**pyrE (Orotate phosphoribosyltransferase) in Pseudomonas aeruginosa**

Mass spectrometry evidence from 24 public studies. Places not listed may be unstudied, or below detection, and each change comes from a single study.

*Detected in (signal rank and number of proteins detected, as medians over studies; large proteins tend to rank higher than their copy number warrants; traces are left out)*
  cultured cells (Pseudomonas aeruginosa with Pseudomonas phage WCHPA-P1) — #560 of 3400 (1 study)
  cultured cells (Pseudomonas aeruginosa with Pseudomonas phage phiKZ) — #590 of 3000 (2 studies, 580 to 600)
  intracellular in epithelial cells (Pseudomonas aeruginosa with Homo sapiens) — #820 of 4200 (1 study)
  cultured cells — #680 of 2700 (19 studies, middle half 530 to 810)

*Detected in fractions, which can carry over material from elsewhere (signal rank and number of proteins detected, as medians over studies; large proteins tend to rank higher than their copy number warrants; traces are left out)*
  cultured cells, soluble fraction — #230 of 2200 (1 study)
  cultured cells, membranes — #860 of 3600 (1 study)

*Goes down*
  carbenicillin (4 h) vs untreated 4 h control, in Pseudomonas aeruginosa clinical isolate LESB58 grown in cation-adjusted Mueller-Hinton broth: 1.5× (n=4)
  10 h vs 1 h of growth, in Pseudomonas aeruginosa PA14 liquid cultures: 1.9× (n=4)